== Small proline-rich protein 2D (SPRR2D) in Homo sapiens ==

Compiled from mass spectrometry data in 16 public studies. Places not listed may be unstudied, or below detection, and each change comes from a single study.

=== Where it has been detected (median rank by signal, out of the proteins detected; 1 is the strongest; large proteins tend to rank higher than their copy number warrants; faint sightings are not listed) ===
head and neck squamous cell carcinoma tumor  rank 180 of 9200 (1 study)
saliva  rank 220 of 800 (6 studies, 66 to 410)
skin organoid epidermis  rank 660 of 7100 (1 study)
tumor interstitial fluid  rank 420 of 2200 (1 study)
gingival crevicular fluid  rank 300 of 880 (1 study)
anus  rank 1000 of 2600 (1 study)
esophagus  rank 1600 of 6000 (1 study)
dental plaque (microbial community with Homo sapiens)  rank 1300 of 2500 (1 study)
melanoma  rank 3800 of 6100 (2 studies, 3100 to 4400)
municipal wastewater influent (microbial community with Homo sapiens)  rank 5900 of 9000 (1 study)

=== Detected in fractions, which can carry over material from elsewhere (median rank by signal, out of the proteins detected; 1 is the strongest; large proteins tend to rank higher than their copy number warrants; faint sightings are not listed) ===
skin, amyloid fibril extract  rank 120 of 1900 (1 study)